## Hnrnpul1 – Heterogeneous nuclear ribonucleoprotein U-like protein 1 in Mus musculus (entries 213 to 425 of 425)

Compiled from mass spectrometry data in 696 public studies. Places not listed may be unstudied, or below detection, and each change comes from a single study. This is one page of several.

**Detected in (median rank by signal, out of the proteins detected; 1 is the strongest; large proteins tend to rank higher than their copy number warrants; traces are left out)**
  BV-2 cells [rank 1900 of 6100 (4 studies, 1300 to 3300)]
  right atrium [rank 1800 of 5500 (2 studies, 1500 to 2000)]
  prefrontal cortex [rank 1800 of 5600 (4 studies, 940 to 2900)]
  aortic root [rank 1200 of 2400 (1 study)]
  pericytes [rank 1700 of 5000 (1 study)]
  fetal liver HSPCs [rank 1500 of 3800 (1 study)]
  sciatic nerve [rank 1900 of 6400 (5 studies, 1200 to 2500)]
  mIMCD-3 cells [rank 1700 of 5100 (2 studies, 1100 to 2300)]
  small intestine [rank 1900 of 6000 (2 studies, 1500 to 2200)]
  type II pneumocytes [rank 970 of 1600 (1 study)]
  colon [rank 1500 of 3700 (10 studies, middle half 1300 to 1800)]
  hepatocytes [rank 1800 of 5300 (4 studies, 1300 to 2500)]
  kidney tubules [rank 1900 of 6100 (2 studies, 1700 to 2100)]
  colon absorptive progenitor cells [rank 1000 of 1600 (1 study)]
  femur [rank 2000 of 6200 (1 study)]
  C2C12 cells [rank 1900 of 6100 (2 studies, 1600 to 2300)]
  muscle [rank 1500 of 3500 (2 studies, 1400 to 1600)]
  BMA3.1A7 cells [rank 1900 of 5500 (1 study)]
  submandibular gland [rank 1600 of 3900 (1 study)]
  Pfa1 embryonic fibroblasts [rank 1400 of 2800 (1 study)]
  aorta [rank 1700 of 4400 (3 studies, 1200 to 1900)]
  small intestine epithelium [rank 1700 of 4200 (2 studies)]
  brain [rank 1900 of 5500 (36 studies, middle half 1600 to 2400)]
  liver [rank 1900 of 5100 (78 studies, middle half 1400 to 2300)]
  cardiac endothelial cells [rank 1200 of 2100 (1 study)]
  CLU177 cells [rank 1700 of 4100 (1 study)]
  hippocampus [rank 1800 of 4700 (28 studies, middle half 1700 to 2200)]
  cochlea [rank 1000 of 1500 (1 study)]
  pancreatic cancer cells [rank 2300 of 7100 (1 study)]
  pancreas [rank 2300 of 7000 (3 studies, 1500 to 2400)]
  forepaw [rank 1600 of 3500 (1 study)]
  cultured hippocampal neurons [rank 1800 of 4400 (1 study)]
  colon crypt stem cells [rank 1100 of 1600 (1 study)]
  kidney (Mus musculus with Mouse kidney parvovirus) [rank 1300 of 2100 (1 study)]
  cerebral microvessels [rank 1300 of 2300 (1 study)]
  RIL-175 cells [rank 1200 of 1900 (1 study)]
  olfactory bulb [rank 1700 of 3600 (3 studies, 1400 to 1900)]
  striatum [rank 2100 of 5700 (7 studies, 1600 to 2900)]
  cardiomyocytes [rank 2100 of 5800 (2 studies, 1800 to 2500)]
  soleus muscle [rank 1900 of 4800 (5 studies, 1800 to 3400)]
  skin [rank 1500 of 2700 (3 studies, 890 to 1500)]
  lung tumor-derived cells [rank 1200 of 1800 (1 study)]
  brown adipose tissue [rank 1900 of 4500 (10 studies, middle half 1200 to 2400)]
  NSC-34 cells [rank 2300 of 6300 (1 study)]
  frontal cortex [rank 2100 of 5400 (2 studies, 1800 to 2500)]
  mixed forebrain culture [rank 1700 of 3300 (1 study)]
  left ventricle [rank 2100 of 4900 (4 studies, 1900 to 2400)]
  Neuro-2a cells [rank 2500 of 6900 (3 studies, 1400 to 2900)]
  visceral adipose tissue [rank 2400 of 6300 (2 studies, 2300 to 2500)]
  right ventricle [rank 2100 of 4900 (3 studies, 1700 to 2400)]
  bone marrow-derived dendritic cells (Mus musculus with Murine coronavirus) [rank 1500 of 2600 (1 study)]
  Purkinje cells [rank 1600 of 2600 (1 study)]
  spinal cord [rank 1800 of 3500 (3 studies, 430 to 2200)]
  tendon [rank 1900 of 3600 (1 study)]
  heart [rank 2100 of 4400 (22 studies, middle half 1700 to 2500)]
  subcutaneous adipose tissue [rank 2500 of 6200 (2 studies, 2400 to 2600)]
  lens [rank 1800 of 3200 (1 study)]
  N9 microglia [rank 2600 of 6300 (1 study)]
  hypothalamus [rank 2600 of 6300 (5 studies, 1500 to 3500)]
  adipose tissue [rank 2700 of 6500 (1 study)]
  3T3-L1 adipocytes [rank 1800 of 3000 (1 study)]
  gonadal adipose tissue [rank 2700 of 6400 (1 study)]
  gastric epithelial cells [rank 2200 of 4400 (1 study)]
  subcutaneous white adipose tissue [rank 2600 of 6100 (3 studies, 1600 to 2700)]
  blastocyst [rank 2300 of 4400 (3 studies, 1400 to 2500)]
  midbrain [rank 2400 of 5100 (1 study)]
  skeletal muscle [rank 2100 of 3800 (8 studies, middle half 1700 to 2500)]
  C2C12 myotubes [rank 2100 of 3800 (3 studies, 1500 to 2400)]
  pancreatic cancer organoids [rank 2500 of 5100 (1 study)]
  primary hepatocytes [rank 2500 of 4900 (2 studies, 2300 to 2700)]
  mini-oocytes [rank 2800 of 6000 (1 study)]
  cortico-hippocampal neurons [rank 2300 of 3800 (1 study)]
  nucleus accumbens [rank 2700 of 5400 (1 study)]
  sperm [rank 2500 of 4600 (2 studies, 1800 to 3300)]
  corpus callosum [rank 2800 of 5100 (2 studies, 2700 to 2900)]
  cortex [rank 2500 of 4200 (1 study)]
  brainstem [rank 2800 of 5000 (2 studies, 2100 to 3600)]
  gastrocnemius muscle [rank 2700 of 4300 (2 studies, 2200 to 3200)]
  quadriceps muscle [rank 3200 of 4700 (2 studies, 2800 to 3600)]

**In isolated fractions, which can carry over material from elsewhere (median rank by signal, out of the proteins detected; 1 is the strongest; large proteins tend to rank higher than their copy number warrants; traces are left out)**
  testis, extracellular vesicles [rank 31 of 500 (1 study)]
  testis, 80S ribosomes [rank 110 of 1400 (1 study)]
  forebrain excitatory neurons, nucleus [rank 180 of 2100 (1 study)]
  brain, nucleus [rank 240 of 3100 (1 study)]
  brain, pericentric heterochromatin [rank 260 of 2800 (1 study)]
  early differentiated embryonic stem cells, chromatin [rank 320 of 4200 (1 study)]
  liver, nucleus [rank 340 of 2800 (1 study)]
  macrophages, ribosomes [rank 250 of 1400 (1 study)]
  pachytene/diplotene/diakinesis spermatocytes, chromatin [rank 330 of 2000 (1 study)]
  epiblast stem cells, chromatin [rank 490 of 4000 (1 study)]
  iKras PDAC cells, RNA-bound proteins (OOPS interface) [rank 370 of 2200 (1 study)]
  bone marrow, cytoplasm [rank 700 of 7300 (1 study)]
  inferior colliculus, synaptosome-enriched P2 fraction [rank 570 of 4700 (1 study)]
  embryonic stem cells, chromatin [rank 500 of 3400 (6 studies, 300 to 1200)]
  neocortex, polysomes [rank 390 of 2000 (1 study)]
  bone marrow neutrophils, neutrophil extracellular traps [rank 650 of 4600 (1 study)]
  neocortex, 80S ribosomes [rank 450 of 2200 (1 study)]
  liver, extracellular matrix [rank 520 of 2800 (1 study)]
  splenic dendritic cells, plasma membrane [rank 380 of 1400 (1 study)]
  liver, pericentric heterochromatin [rank 520 of 2100 (1 study)]
  brain microvessels, microvascular fragments [rank 1100 of 9100 (1 study)]
  induced regulatory T cells, cell surface [rank 560 of 2400 (1 study)]
  retina outer nuclear layer, outer nuclear layer [rank 670 of 3200 (1 study)]
  heart left ventricle, soluble fraction [rank 910 of 5500 (1 study)]
  liver, post-nuclear supernatant [rank 760 of 3800 (1 study)]
  embryonic stem cells, mitotic chromosomes [rank 740 of 3100 (1 study)]
  liver, nuclear extract [rank 1100 of 6500 (1 study)]
  bone marrow-derived dendritic cells, phagosomes [rank 670 of 2300 (1 study)]
  tail tendon, soluble fraction [rank 730 of 2500 (1 study)]
  bone marrow neutrophils, neutrophil extracellular traps (Mus musculus with SFTS virus) [rank 960 of 4200 (1 study)]
  lung, nuclear extract [rank 1300 of 7400 (1 study)]
  C2C12 cells, nucleus [rank 1200 of 5800 (1 study)]
  kidney, nuclear extract [rank 1400 of 7200 (1 study)]
  embryonic stem cells, cytosol [rank 980 of 3300 (1 study)]
  cerebral cortex, cytosol [rank 1500 of 8200 (1 study)]
  pluripotent stem cells, chromatin [rank 1300 of 5600 (1 study)]
  hippocampus, cytosol [rank 1500 of 7800 (1 study)]
  retina, membranes [rank 1200 of 4200 (1 study)]
  bone marrow, membranes [rank 1700 of 8500 (1 study)]
  small intestinal epithelial cells, membranes [rank 1500 of 6400 (1 study)]
  mesothelial cells, membranes [rank 1700 of 6000 (1 study)]
  C2C12 cells, cytoplasm [rank 1900 of 6900 (1 study)]
  gonadal white adipocytes, culture medium [rank 1900 of 6900 (1 study)]
  liver, cytoplasm [rank 1900 of 6600 (1 study)]

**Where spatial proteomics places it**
  nucleus [RAW264.7 cells]
  cytoplasm (UniProt gives nucleus) [liver]
  cytosol (UniProt gives nucleus) [RAW264.7 cells]

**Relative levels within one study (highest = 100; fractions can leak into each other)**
  spleen 100, thymus 75, lung 27, kidney 3
  blastocyst 100, morula 38, 8-cell embryo 31, 4-cell embryo 28, down to MII oocytes 23
  microglia 100, cultured microglia 14, BV-2 cells 3
  paw skin 100, sciatic nerve 83, dorsal root ganglion 77, dorsal spinal cord 44
  cone photoreceptors 100, rod photoreceptors 61, retina 16

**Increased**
  blastocysts from C57BL/6J female x PWK/PhJ male mice, cultured in vitro from 8-cell embryos vs full-grown oocytes of C57BL/6J female mice; blastocyst vs full-grown oocyte: quantified only in Blastocyst (n=2)
  EpCAM+ colonic epithelial cells sorted from distal colon of C57BL/6 mice; C. rodentium-attached vs non-attached cells, wild-type infection at 6 dpi: 1.3x (n=3)
  corpus callosum of mice; lysolecithin lesion at 14 dpi vs no injection: 1.6x (n=5)
  chromatin purified by SPACE from 46C mouse embryonic stem cells; 2i + LIF medium vs serum + LIF medium: 1.6x (n=2)
  mouse E14 embryonic stem cells; mTOR inhibitor (48 h) vs untreated: 1.5x (n=3)
  epididymal visceral white adipose tissue of mice; 8 weeks high-fat diet vs 8 weeks regular chow: 3.3x (n=5)
  epididymal visceral white adipose tissue of mice; 4 weeks high-fat diet then 4 weeks chow vs 8 weeks regular chow: 2.7x (n=5)
  quiescent primary lung fibroblasts from mice, grown to confluence in culture; 32 °C vs 37 °C, both in 350 mOsm/l medium: 1.3x (n=2)
  mouse RAW 264.7 macrophage cells; LPS (24 h) vs untreated: 2.1x (n=3)
  right ventricle of mice; Pkp2 conditional knockout vs control: 1.3x (n=5)
  superior mesenteric artery of 14-week-old mice; smooth muscle-specific LRP1 knockout vs wild type: 1.5x (n=4)

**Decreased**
  primary B cells from mouse lymph nodes, activated in culture; LPS + IL-4 stimulation vs naive: 1.8x (n=3)
  primary B cells from mouse lymph nodes; activated vs naive: 1.9x (n=3)
  CD19+ B cells sorted from lymph nodes of adult C57BL/6 mice; LPS and IL-4 (24 h) vs naive: 1.9x (n=3)
  B cells purified from lymph nodes of adult C57BL/6 mice; anti-CD40 + IL-4 (40 h) vs naive: 2.4x (n=3)
  B cells purified from lymph nodes of adult C57BL/6 mice; anti-IgM (40 h) vs naive: 1.7x (n=3)
  B cells purified from lymph nodes of adult C57BL/6 mice; anti-IgM + anti-CD40 (40 h) vs naive: 1.7x (n=3)
  B cells purified from lymph nodes of adult C57BL/6 mice; anti-IgM + anti-CD40 + IL-4 (40 h) vs naive: 2.2x (n=3)
  B cells purified from lymph nodes of adult C57BL/6 mice; anti-IgM + IL-4 (40 h) vs naive: 2.5x (n=3)
  brain of C57BL/6J mice; 4 weeks vs 1 week of age: 1.5x (n=9)
  primary CD4+ T cells from mice transduced with an empty vector; CD3/CD28 activation for 48 h vs non-stimulated, empty vector: 1.7x (n=4)
  CD8+ T cells from wild-type mice; CD3/CD28 stimulation for 48 h vs not stimulated, Foxk1 knockout: 2.3x (n=4)
  decellularized extracellular matrix of colon from mice; DSS colitis day 80 vs healthy: 1.7x (n=5)
  mouse embryonic fibroblasts and early iPSC colonies during reprogramming with Yamanaka factors; day 3 vs day 0 of reprogramming, wild-type: 1.6x (n=3)
  mouse embryonic fibroblasts and early iPSC colonies during reprogramming with Yamanaka factors; day 3 vs day 0 of reprogramming, CYLD-deficient: 1.7x (n=3)
  heart of young mice; cardiac-specific Cox10 knockout vs wild type: 1.5x (n=5)
  kidney of C57BL/6J mice; 4 weeks vs 1 week of age: 1.7x (n=10)
  mouse kidney medullary (KM) cells; ethanol vs untreated, in wild-type cells: 1.6x (n=3)
  mouse kidney medullary (KM) cells; ethanol vs untreated, in Bbs4 knockout cells: 2x (n=3)
  mouse embryonic fibroblast (MEF) cells; osmotic stress (sucrose 450 mosm/L, 24 h) vs control medium, both mock transfected: 1.7x (n=5)
  mouse embryonic fibroblast (MEF) cells; osmotic stress (sucrose 450 mosm/L, 24 h) vs control medium, both Bpgm knockdown: 1.6x (n=5)
  acutely isolated (CD11b MACS) microglia from mice; Cln3Δex7/8 homozygous vs control, at 12 months of age: 1.6x (n=4)
  naive CD4+ T cells purified from spleens of mice; 24 h activation with anti-CD3/CD28 vs resting, young mice: 1.6x (n=3)
  mouse NIH-3T3 fibroblasts; valinomycin vs vehicle: 2.3x (n=3)
  oocytes isolated from mouse ovaries; postnatal day 10 vs day 5: 2.1x (n=6)
  oocytes isolated from mouse ovaries; postnatal day 15 vs day 10: 5.8x (n=6)
  pancreatic islets of female mice; beta-cell Vps41 knockout vs floxed control: 1.5x (n=3)
  serum-free conditioned medium of mouse RAW264.7 macrophage cells; DMXAA (4 h) vs DMSO: 2.8x (n=3)

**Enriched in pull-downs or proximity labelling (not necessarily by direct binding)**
  biotin-poly-dG (15-mer) pull-downs from brain lysate of 16-week-old C57BL/6J mice vs biotin-poly-dA (15-mer) pull-downs from brain lysate of 16-week-old C57BL/6J mice; poly-dG pull-down vs poly-dA pull-down: 20x (n=2)
  RNA-bound peptides from brain cells of 12-week-old wild-type and R6/2 Huntington's disease model mice; UV cross-linked vs non-cross-linked, wild type: 18x (n=5)
  RNA-bound peptides from brain cells of 12-week-old wild-type and R6/2 Huntington's disease model mice; UV cross-linked vs non-cross-linked, R6/2 model: 28x (n=5)
  affinity pull-downs from cultured mouse cells; FUS pull-down vs control pull-down: 16x (n=4)
  immunoprecipitates from mouse DPY30-mAID embryonic stem cells; anti-RNAPII pull-down vs IgG control, DMSO-treated cells: 2.3x (n=3)
  immunoprecipitates from mouse DPY30-mAID embryonic stem cells; anti-RNAPII pull-down vs IgG control, auxin-treated cells (8 h): 2.4x (n=3)
  EU-RNA click-chemistry pull-downs from mouse embryonic stem cells; EU-labelled vs no-EU control, 0 h of NANOG degradation: quantified only in EU 0 h (n=3)
  EU-RNA click-chemistry pull-downs from mouse embryonic stem cells; EU-labelled vs no-EU control, 2 h of NANOG degradation: quantified only in EU 2 h (n=3)
  EU-RNA click-chemistry pull-downs from mouse embryonic stem cells; EU-labelled vs no-EU control, 6 h of NANOG degradation: 9.5x (n=3)
  TRAP eluates from hearts of RiboTag mice; HA ribosome pull-down vs control without HA, after transverse aortic constriction: 2x (n=4)
  chromatin immunoprecipitates from formaldehyde-crosslinked lung of C57BL/6N mice; CLOCK pull-down vs IgG control, ZT4: 2.1x (n=3)
  chromatin immunoprecipitates from formaldehyde-crosslinked lung of C57BL/6N mice; BMAL1 pull-down vs IgG control, ZT7: 2.3x (n=3)
  chromatin immunoprecipitates from formaldehyde-crosslinked lung of C57BL/6N mice; CLOCK pull-down vs IgG control, ZT7: 2.4x (n=3)
  anti-BMAL1, anti-CLOCK and control IgG chromatin pull-downs from crosslinked nuclear extracts of lung of adult C57BL/6N mice; CLOCK pull-down vs control IgG: 3x (n=4)
  RNA pull-downs from mouse Neuro-2a cells; let-7c pull-down vs negative control RNA pull-down: quantified only in let-7c (n=3)
  RNA pull-downs from mouse Neuro-2a cells; let-7c pull-down vs beads alone: quantified only in let-7c (n=3)
  co-immunoprecipitations from mouse N2A cells expressing HA-tagged human SFPQ variants or empty vector; altSFPQ pull-down vs empty vector: 2.2x (n=4)
  co-immunoprecipitations from mouse N2A cells expressing HA-tagged human SFPQ variants or empty vector; NLS-truncated SFPQ pull-down vs empty vector: 2x (n=4)
  co-immunoprecipitations from mouse N2A cells expressing HA-tagged human SFPQ variants or empty vector; wild-type SFPQ pull-down vs empty vector, both under oxidative stress: 2.3x (n=4)
  co-immunoprecipitations from mouse N2A cells expressing HA-tagged human SFPQ variants or empty vector; altSFPQ pull-down vs empty vector, both under oxidative stress: 2.5x (n=4)
  co-immunoprecipitations from mouse N2A cells expressing HA-tagged human SFPQ variants or empty vector; NLS-truncated SFPQ pull-down vs empty vector, both under oxidative stress: 2.3x (n=4)
  nucleic acid affinity pull-downs from lysates of mouse RAW 264.7 macrophages; RNA:ISD hybrid vs single-stranded ISD DNA: 580x (n=4)
  sciatic nerve axoplasm of mice, pulled down with biotinylated RNA; B2 SINE 5' fragment RNA pull-down vs biotin-only pull-down: 2.9x (n=3)
  sciatic nerve axoplasm of mice, pulled down with biotinylated RNA; B2 SINE 3' fragment RNA pull-down vs biotin-only pull-down: 2.4x (n=3)

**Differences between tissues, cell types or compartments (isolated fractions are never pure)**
  Mus musculus; brain capillary fraction vs whole brain lysate: 2.5x higher (n=4)
  Mus musculus; isolated brain endothelial cells vs full brain tissue: 2.4x higher (n=4)
  Mus musculus; dentate gyrus granule cells vs CA pyramidal cells: 2.9x higher (n=2)
  Mus musculus; dorsal spinal cord vs dorsal root ganglia: 1.7x lower (n=6)
  heart tissue of mice; left atrium vs left ventricle: 1.7x higher (n=3)
  Mus musculus; lung vs kidney: 8.4x higher (n=3)
  mouse neural stem cells; nucleus vs whole cell input: 1.9x higher (n=4)
  Mus musculus; outer nuclear layer vs photoreceptor segments, in control mice: 1.7x higher (n=6)
  Mus musculus T-cell blasts; TIS vs parental cell lysate: 12x lower (n=3)
  Mus musculus T-cell blasts; exosomes vs parental cell lysate: 3.2x lower (n=3)
  Mus musculus T-cell blasts; TIS vs parental cell lysate: 2.7x lower (n=3)
  Mus musculus T-cell blasts; exosomes vs parental cell lysate: 2.6x lower (n=3)
  soleus muscle of mice, dissected into parts; tendon vs muscle-tendon junction: 2.4x higher (n=4)
  Mus musculus; thymus vs spleen: 1.5x lower (n=3)

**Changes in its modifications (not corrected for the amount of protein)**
  S195 phosphorylation (Q8VDM6): mouse Ba/F3 pro-B cells expressing JAK2 V617F; Ybx1 shRNA knockdown vs non-targeting shRNA: 1.7x lower (n=4)
  S195 phosphorylation (Q8VDM6): quiescent primary lung fibroblasts from mice, grown to confluence in culture; 32 °C vs 37 °C, both in 350 mOsm/l medium: 1.9x higher (n=2)
  S513 phosphorylation (Q8VDM6): mouse Ba/F3 pro-B cells expressing JAK2 V617F; Ybx1 shRNA knockdown vs non-targeting shRNA: 1.6x lower (n=4)
  S513 phosphorylation (Q8VDM6): mouse embryonic stem cells grown in SILAC medium; cisplatin (5 µM, 4 h) vs untreated: 4.6x higher (n=6)
  S513 phosphorylation (Q8VDM6): Erk1-knockout, Erk2-null mouse embryonic stem cells expressing analogue-sensitive Erk2 Q103A and inducible cRAF-ErT2; 4OHT induction of cRAF-ErT2 (2 h) vs non-induced, both with DMSO: 1.6x higher (n=3)
  T210 phosphorylation (Q8VDM6): quiescent primary lung fibroblasts from mice, grown to confluence in culture; 32 °C vs 37 °C, both in 350 mOsm/l medium: 1.7x higher (n=2)